BSCL2 – Seipin, Macaca fascicularis

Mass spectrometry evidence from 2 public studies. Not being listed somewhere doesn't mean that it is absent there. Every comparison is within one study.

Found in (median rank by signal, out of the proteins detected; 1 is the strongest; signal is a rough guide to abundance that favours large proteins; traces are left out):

* cerebral cortex; #1200 of 5300 (1 study)
* spinal cord; #1800 of 5200 (1 study)

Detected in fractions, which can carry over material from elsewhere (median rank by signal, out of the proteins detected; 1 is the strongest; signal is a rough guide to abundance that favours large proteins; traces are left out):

* cerebral cortex, synaptosomes; #860 of 7900 (1 study)